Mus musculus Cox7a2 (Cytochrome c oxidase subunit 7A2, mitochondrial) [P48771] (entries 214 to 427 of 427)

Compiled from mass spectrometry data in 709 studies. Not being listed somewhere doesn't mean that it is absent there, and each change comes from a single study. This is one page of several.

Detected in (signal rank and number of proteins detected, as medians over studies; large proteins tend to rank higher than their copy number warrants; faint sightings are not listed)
forepaw | no. 1500 of 3500 (1 study)
extensor digitorum longus muscle | no. 1500 of 3400 (2 studies, 880 to 2200)
flexor digitorum brevis muscle | no. 1100 of 1700 (1 study)
lung tumor | no. 1900 of 5000 (2 studies, 640 to 3100)
sublingual gland | no. 1700 of 3900 (1 study)
iKras PDAC cells | no. 2000 of 5100 (1 study)
anterior presomitic mesoderm | no. 2400 of 7500 (1 study)
LM3 cells | no. 2100 of 5800 (1 study)
naive CD4+ T cells | no. 1500 of 3100 (1 study)
bone marrow-derived macrophages | no. 2000 of 5100 (11 studies, middle half 710 to 3500)
somites | no. 2500 of 7500 (1 study)
8-cell embryo | no. 1800 of 3900 (2 studies, 630 to 2900)
mammary xenograft tumor (Homo sapiens with Mus musculus) | no. 2600 of 8100 (1 study)
reprogrammed hepatocytes | no. 1800 of 3800 (1 study)
muscle stem cells | no. 2200 of 5900 (2 studies, 1600 to 2900)
embryo head | no. 2600 of 7400 (1 study)
morula | no. 2000 of 4300 (2 studies, 490 to 3500)
lymph node T cells | no. 2500 of 7000 (1 study)
4-cell embryo | no. 1800 of 3600 (2 studies, 460 to 3200)
reticulocytes | no. 1400 of 2000 (1 study)
immortalized macrophages | no. 2100 of 4900 (1 study)
Pfa1 embryonic fibroblasts | no. 1600 of 2800 (1 study)
mini-oocytes | no. 2400 of 6000 (1 study)
abscess interface (Mus musculus with Staphylococcus aureus) | no. 1500 of 2200 (1 study)
neuroblastoma tumor | no. 2900 of 8200 (2 studies, 880 to 4900)
MutuDC cells | no. 2600 of 6400 (1 study)
posterior presomitic mesoderm | no. 2800 of 7400 (1 study)
MII oocytes | no. 2400 of 5200 (3 studies, 500 to 3000)
cortical GFP-negative cells | no. 1900 of 3200 (1 study)
lymph node fibroblastic reticular cells | no. 1700 of 2800 (1 study)
lung fibroblasts | no. 2900 of 7100 (1 study)
liver sinusoidal endothelial cells | no. 2800 of 6500 (1 study)
spinal cord stem cell cultures | no. 3100 of 7700 (1 study)
BMA3.1A7 cells | no. 2700 of 5500 (1 study)
forebrain | no. 2500 of 4700 (2 studies, 910 to 4100)
activated B cells | no. 3200 of 7800 (2 studies, 3100 to 3400)
sciatic nerve | no. 3200 of 6700 (4 studies, 780 to 3800)
late 2-cell embryo | no. 2900 of 5200 (2 studies, 2500 to 3200)
late 1-cell embryo | no. 2900 of 5200 (2 studies, 2300 to 3400)
B cells | no. 3000 of 5500 (2 studies, 1300 to 4600)
B16-F10 cells | no. 3500 of 7400 (1 study)
ML-1 cells | no. 3400 of 7000 (1 study)
N9 microglia | no. 3300 of 6300 (1 study)
cytotoxic T cells | no. 3300 of 6000 (3 studies, 1500 to 3300)
alveolar macrophages | no. 2800 of 4000 (1 study)
blood myeloid cells | no. 3500 of 6000 (1 study)
LLC cells | no. 3400 of 5500 (1 study)
preosteoclasts | no. 3500 of 5600 (1 study)
B16 cells | no. 3500 of 5600 (1 study)
skin fibroblasts | no. 3500 of 5400 (1 study)
NSC-34 cells | no. 4000 of 6300 (1 study)
Th17 cells | no. 3900 of 6000 (1 study)
leukemia stem cells | no. 3900 of 6100 (2 studies, 2300 to 5500)
cortical astrocytes | no. 4400 of 6500 (1 study)
MH22a cells | no. 4400 of 6300 (1 study)
primary neurons | no. 5400 of 9200 (1 study)
hippocampal graft (Homo sapiens with Mus musculus) | no. 5100 of 7600 (1 study)

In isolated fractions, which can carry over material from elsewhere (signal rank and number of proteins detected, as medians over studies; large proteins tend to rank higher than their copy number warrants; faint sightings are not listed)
heart, membranes | no. 100 of 2700 (1 study)
kidney tubular epithelial cells, mitochondria | no. 83 of 1400 (1 study)
striatum, synaptic mitochondria | no. 77 of 1000 (1 study)
inferior colliculus, synaptosome-enriched P2 fraction | no. 200 of 4700 (1 study)
brain, mitochondria | no. 140 of 2400 (3 studies, 110 to 230)
kidney, nuclear extract | no. 270 of 7200 (1 study)
kidney, mitochondria | no. 120 of 1100 (2 studies, 120 to 130)
brain, myelin | no. 92 of 600 (2 studies, 80 to 100)
heart, amyloid fibrils | no. 68 of 310 (1 study)
skeletal muscle, soluble fraction | no. 230 of 3100 (1 study)
liver, mitochondria | no. 200 of 1800 (8 studies, middle half 160 to 320)
liver, nuclear extract | no. 380 of 6500 (1 study)
brown adipose tissue, mitochondria | no. 160 of 1100 (7 studies, 130 to 550)
skeletal muscle, mitochondria | no. 140 of 800 (2 studies)
heart, mitochondria | no. 150 of 890 (13 studies, middle half 140 to 180)
sciatic nerve, myelin | no. 160 of 1000 (1 study)
prefrontal cortex, synaptic membranes | no. 290 of 3100 (1 study)
brain, synaptoneurosomes | no. 360 of 4300 (1 study)
liver, membranes | no. 330 of 3500 (1 study)
striatum, synaptic membranes | no. 300 of 2700 (2 studies, 73 to 520)
hippocampus, synaptosomes | no. 320 of 3100 (5 studies, 79 to 560)
primary hepatocytes, culture medium | no. 320 of 2900 (1 study)
pancreas, peptide fraction (molecular weight cut-off filtrate) | no. 140 of 470 (1 study)
skeletal muscle, myofibrillar fraction | no. 210 of 1100 (1 study)
cortical neuron soma, soma | no. 500 of 5800 (1 study)
cerebral cortex, synaptoneurosomes | no. 610 of 8600 (1 study)
cerebral cortex, synaptosomes | no. 710 of 8100 (1 study)
mesothelial cells, membranes | no. 620 of 6000 (1 study)
adipocytes, extracellular vesicles | no. 340 of 1800 (1 study)
cerebellar neurons, axons | no. 280 of 1100 (1 study)
GT1-7 cells, light organelle pellet | no. 520 of 3500 (1 study)
cerebellum, synaptic membranes | no. 500 of 3000 (1 study)
bone marrow, membranes | no. 870 of 8500 (1 study)
striatum, synaptosomes | no. 860 of 7800 (1 study)
embryonic stem cells, nucleus | no. 820 of 6700 (1 study)
lung, insoluble fraction | no. 450 of 2000 (1 study)
synaptosomes | no. 590 of 3000 (1 study)
spinal cord, insoluble fraction | no. 660 of 3800 (1 study)
brain, pericentric heterochromatin | no. 610 of 2800 (1 study)
cortical neuron neurites, neurites | no. 780 of 4500 (1 study)
brain and spinal cord, myelin | no. 770 of 4400 (1 study)
small intestinal epithelial cells, membranes | no. 940 of 6400 (1 study)
retina, membranes | no. 620 of 2600 (2 studies, 79 to 1200)
lung, nuclear extract | no. 1100 of 7400 (1 study)
brain, nucleus | no. 730 of 3100 (1 study)
brain, synaptic vesicles | no. 750 of 3100 (1 study)
gonadal white adipocytes, culture medium | no. 1200 of 6900 (1 study)
GT1-7 cells, mitochondria | no. 940 of 3400 (1 study)
brain microvessels, microvascular fragments | no. 1600 of 9100 (1 study)
lung, extracellular vesicles | no. 1000 of 3600 (1 study)
liver, cytoplasm | no. 1900 of 6600 (1 study)

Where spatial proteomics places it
mitochondrion | cortical neurons, primary neurons, liver, E14TG2a cells

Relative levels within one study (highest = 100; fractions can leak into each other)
liver mitochondria 100, kidney mitochondria 99, heart mitochondria 58, brown adipose tissue mitochondria 26
right ventricle 100, right atrium 49, left atrium 44, left ventricle 29
kidney 100, lung 14, spleen 5, thymus 2
muscle-tendon junction 100, skeletal muscle 97, tendon 47
BV-2 cells 100, microglia 35
brain 100, heart 99, kidney 83, stomach 72, down to small intestine 2
dorsal root ganglion 100, dorsal spinal cord 55, sciatic nerve 20
cone photoreceptors 100, rod photoreceptors 26
fractions of 4T1 cells: 2800 g pellet 100, motile vesicles 96, blebbisomes 77, large extracellular vesicles 16, down to small extracellular vesicles 1

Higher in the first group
activated vs naive — primary B cells from mouse lymph nodes — 51× (n=3)
anti-CD40 (40 h) vs naive — B cells purified from lymph nodes of adult C57BL/6 mice — 2.8× (n=3)
anti-IgM (40 h) vs naive — B cells purified from lymph nodes of adult C57BL/6 mice — 2.3× (n=3)
anti-IgM + anti-CD40 (40 h) vs naive — B cells purified from lymph nodes of adult C57BL/6 mice — 1.9× (n=3)
quizartinib (24 h) vs untreated — mouse Ba/F3 cells expressing FLT3-ITD with the insertion in the juxtamembrane domain — 1.6× (n=4)
Compound 27 Elovl1 inhibitor (7 days) vs vehicle — membrane fraction of bone marrow cells from INR leukemic mice co-cultured with bone marrow endothelial cells — 1.6× (n=3)
4 weeks vs 1 week of age — brain of C57BL/6J mice — 2.7× (n=9)
anti-CD3 restimulation (4.5 h) vs IL-2 maintained unstimulated, both untreated — mouse cytotoxic T lymphocytes (CD8+ effector T cells) expanded in culture — 1.7× (n=4)
48 h of epiblast-like cell induction vs untreated — mouse embryonic stem cells (E14TG2a) differentiated towards epiblast-like cells — 2.1× (n=4)
TAC-induced heart failure vs sham — mitochondria isolated from hearts of adult mice — 1.5× (n=5)
4 weeks vs 1 week of age — kidney of C57BL/6J mice — 4.5× (n=10)
AML1-ETO-driven vs MLL-AF9-driven leukemia — leukemia stem cell-enriched GFP+Kit+ bone marrow cells from mice transplanted with LSK cells transduced with an oncogene — 1.9× (n=4)
4 weeks vs 1 week of age — liver of C57BL/6J mice — 1.7× (n=10)
lanifibranor (30 mg/kg, 21 days) vs vehicle — liver of female Lal-/- (lysosomal acid lipase-deficient) mice — 1.8× (n=4)
32 °C vs 37 °C, both in 350 mOsm/l medium — quiescent primary lung fibroblasts from mice, grown to confluence in culture — 1.5× (n=2)
IgE and IL-4 vs untreated — cultured primary mouse mast cells — 1.6× (n=4)
IgE and IL-33 vs untreated — cultured primary mouse mast cells — 1.7× (n=4)
IL-4 and IL-33 vs untreated — cultured primary mouse mast cells — 1.6× (n=4)
IgE, IL-4 and IL-33 vs untreated — cultured primary mouse mast cells — 2× (n=4)
Ndufs4 knockout vs non-targeting control — allograft tumors of mouse melanoma cells grown in C57BL/6 mice — 1.4× (n=4)
24 h 2D culture of primary hepatocytes vs whole liver — primary hepatocytes isolated from liver of adult male C57BL/6NTac mice and 2D-cultured vs liver of adult male C57BL/6NTac mice — 1.5× (n=8)
early pachytene vs zygotene spermatocytes — sorted male germ cells from mouse testis — 1.5× (n=3)
4 weeks vs 1 week of age — spleen of C57BL/6J mice — 1.5× (n=10)
cold (5 °C) vs thermoneutral (30 °C), 3 weeks — subcutaneous white adipose tissue of male C57BL/6J mice — 4× (n=5)
smooth muscle-specific LRP1 knockout vs wild type — superior mesenteric artery of 14-week-old mice — quantified only in LRP1 knockout (n=4)

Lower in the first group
high-fat diet vs regular chow diet, 3 months — aorta of Ldlr-deficient mice — 2× (n=4)
TLR9 ligand added vs none, in wild-type B cells stimulated with anti-IgM and anti-CD40 — splenic CD23+ B cells from mice, purified and stimulated in vitro — 1.4× (n=4)
TLR9 ligand added vs none, in Rock1 knockout B cells stimulated with anti-IgM and anti-CD40 — splenic CD23+ B cells from mice, purified and stimulated in vitro — 1.4× (n=4)
cold (6 °C) for 7 days vs thermoneutrality (30 °C) — crude mitochondrial fraction from brown adipose tissue of adult mice — 2.3× (n=3)
germline Ucp1 knockout vs wild type — brown adipose tissue of adult mice — 2.2× (n=8)
high-fat diet vs normal chow diet — interscapular brown adipose tissue of mice — 1.7× (n=4)
12 weeks high-fat diet vs chow diet, in wild type — brown adipose tissue of mice — 2× (n=4)
FOXK1 overexpression vs empty vector, both activated with CD3/CD28 for 48 h — primary CD4+ T cells from mice transduced with a Foxk1 vector vs primary CD4+ T cells from mice transduced with an empty vector — 1.9× (n=4)
SGC-0946 vs DMSO — mouse CD8 T cells activated and expanded in culture for 8 days — 1.7× (n=4)
CD3/CD28 stimulation for 48 h vs not stimulated, Foxk1 knockout — CD8+ T cells from wild-type mice — 3.7× (n=4)
insulin glargine vs vehicle, in Atm knockout — cerebellum of adult mice — 1.9× (n=3)
wild-type C. rodentium-attached cells (6 dpi) vs uninfected — EpCAM+ colonic epithelial cells sorted from distal colon of C57BL/6 mice — 1.4× (n=3)
Usp30 knockout vs wild type, IL-2 maintained — in vitro activated cytotoxic T lymphocytes from mouse, maintained in IL-2 — 4× (n=4)
Usp30 knockout vs wild type, both restimulated with anti-CD3 for 4.5 h plus cycloheximide — in vitro activated cytotoxic T lymphocytes from mouse, maintained in IL-2 — 5× (n=4)
1.5 mM IMT (48 h) vs untreated control — mouse embryonic fibroblasts — 2× (n=4)
epiblast-like cells (48 h differentiation) vs naive embryonic stem cells, both wild type — epiblast-like cells differentiated for 48 h from mouse J1 embryonic stem cells vs naive mouse J1 embryonic stem cells cultured in 2i/LIF — 1.9× (n=3)
Ctu1 knockout vs control, both with 50 nM rapamycin — mouse EPP2 pancreatic cancer cells with doxycycline-induced Cas9 — 1.8× (n=5)
Elp3 knockout vs control, both with 50 nM rapamycin — mouse EPP2 pancreatic cancer cells with doxycycline-induced Cas9 — 1.8× (n=5)
50 nM rapamycin (40 h) vs DMSO in Elp3 knockout cells — mouse EPP2 pancreatic cancer cells with doxycycline-induced Cas9 — 1.8× (n=5)
microgravity vs artificial 1 g, both during spaceflight — femoral diaphysis of C57BL/6J mice flown on the International Space Station — 1.5× (n=5)
72 h vs 0 h — mouse embryonic stem cell-derived gastruloids — 1.6× (n=3)
Ssbp1 knockout vs control — ultrapure mitochondria isolated from hearts of 17-week-old mice — 3.1× (n=5)
cardiac-specific Cox10 knockout vs wild type — heart of young mice — 3.8× (n=5)
Polrmt knockout vs control — Percoll-purified mitochondria from hearts of mice — 3.6× (n=9)
Mterf4 knockout vs control — Percoll-purified mitochondria from hearts of mice — 5.8× (n=4)
Lrpprc knockout vs control — Percoll-purified mitochondria from hearts of mice — 12× (n=3)
Twnk knockout vs control — Percoll-purified mitochondria from hearts of mice — 1.7× (n=3)
Lrpprc knockout vs control at 7 weeks of age — Percoll-purified mitochondria from hearts of mice — 2.4× (n=4)
Alpk3 W1538X mutant (control AAV9) vs wild type — hearts of adult C57BL/6J mice — 1.6× (n=5)
high-fat diet-induced obesity vs chow-fed control — inguinal white adipose tissue of adult male C57BL/6J mice — 1.8× (n=5)
wild-type Citrobacter rodentium infection vs uninfected — intestinal epithelial cells isolated from the colon of mice — 1.4× (n=2)
unilateral ureteral obstruction vs sham operation — kidney of adult mice — 4.4× (n=5)
DEN-induced tumor vs nontumor tissue of DEN-treated mice — mitochondria isolated from liver of adult C3H/HeJ mice — 1.6× (n=9)
CCl4 vs olive oil control — liver of male C57BL/6 mice — 1.4× (n=3)
IMT vs vehicle, both on a chow diet — liver tissue of adult male C57BL/6N mice on a chow diet — 4.1× (n=3)
IMT vs vehicle, both on a high-fat diet — liver tissue of adult male C57BL/6N mice on a high-fat diet — 3.4× (n=3)
IMT vs vehicle, both on a chow diet — ultrapure mitochondria isolated from liver of adult male C57BL/6N mice on a chow diet — 4.1× (n=3)
IMT vs vehicle, both on a high-fat diet — ultrapure mitochondria isolated from liver of adult male C57BL/6N mice on a high-fat diet — 4.4× (n=3)
advanced NASH (fibrotic) vs normal — liver of mice — 1.9× (n=8)
liver-specific Lonp1 knockout vs wild type — liver of mice — 1.8× (n=3)
bleomycin vs saline, in Vcan heterozygous mice — lung tissue of mice — 1.8× (n=3)
Neisseria OMVs (50 µg/mL, 24 h) vs PBS — mouse macrophages in culture — 1.8× (n=3)
tirapazamine-resistant subline (kept in 5 µM tirapazamine) vs parental line — mouse MH22a hepatoma cells — 1.3× (n=3)
4F mini-oocytes (day 21) vs in vivo fully grown oocytes — oocyte-like cells (mini-oocytes) induced in culture from mouse embryonic stem cells vs fully grown oocytes collected from ovaries of mice — 5.6× (n=3)
8F mini-oocytes (day 21) vs in vivo fully grown oocytes — oocyte-like cells (mini-oocytes) induced in culture from mouse embryonic stem cells vs fully grown oocytes collected from ovaries of mice — 6.1× (n=3)
tetrathiomolybdate (48 h) vs untreated — mouse EO771.ML1 mammary tumour cells — 2.5×
Mfn2 knockout vs control, at 8 weeks — YFP-high sorted Purkinje neurons of mice — 2.1× (n=3)
Pkp2 conditional knockout vs control — right ventricle of mice — 1.9× (n=5)
CAG-TFAM overexpression vs control — skeletal muscle of C57BL/6N mice — 3.7× (n=4)
homozygous R349P desmin knock-in vs wild type, type I fibers — laser-microdissected type I fibers of soleus and tibialis anterior muscle from mice — 1.8× (n=3)
PolgA mtDNA mutator vs wild type, both sedentary — striatum of 30-week-old male mice — 1.3× (n=4)

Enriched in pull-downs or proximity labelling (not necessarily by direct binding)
HDAC1-FLAG pull-down vs control pull-down — anti-FLAG pull-downs from mouse embryonic fibroblasts — 3.2× (n=4)

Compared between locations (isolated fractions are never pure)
MoVes vs small EVs — extracellular vesicles from mouse 4T1 breast cancer cells — 270× higher (n=3)
MoVes vs large EVs — extracellular vesicles from mouse 4T1 breast cancer cells — 5× higher (n=3)
isolated brain endothelial cells vs full brain tissue — Mus musculus — 1.5× higher (n=4)
FnBPA5-positive vs FnBPA5-negative regions — Salmonella-infected cecal mucosa of adult C57BL/6 mice, laser-capture microdissected, day 3 after infection — 3.2× lower (n=4)
cerebellum vs hippocampus, males — Mus musculus synaptic membranes — 3.9× higher (n=4)
dorsal spinal cord vs dorsal root ganglia — Mus musculus — 1.8× lower (n=6)
heart vs brown adipose tissue — Mus musculus mitochondria — 2.2× higher (n=5)
kidney vs liver, ZT7 — Mus musculus nuclear extract — 3.6× higher (n=3)
Lgr5-high cells vs Lgr5-low cells — Mus musculus — 1.7× lower (n=12)
liver vs heart — Mus musculus mitochondria — 1.8× higher (n=5)
liver vs brain — Mus musculus — 1.6× lower (n=2)
lung vs kidney — Mus musculus — 8.2× lower (n=3)
nucleus vs cytosol — mouse neural stem cells — 2.1× higher (n=4)
right atrium vs right ventricle — heart tissue of mice — 2× lower (n=3)
epithelial cell-enriched fraction vs whole jejunum tissue — Mus musculus — 2.8× higher (n=9)
tendon vs central muscle — soleus muscle of mice, dissected into parts — 2.1× lower (n=4)
tendon vs muscle-tendon junction — soleus muscle of mice, dissected into parts — 2.2× lower (n=4)
thymus vs spleen — Mus musculus — 3.8× lower (n=3)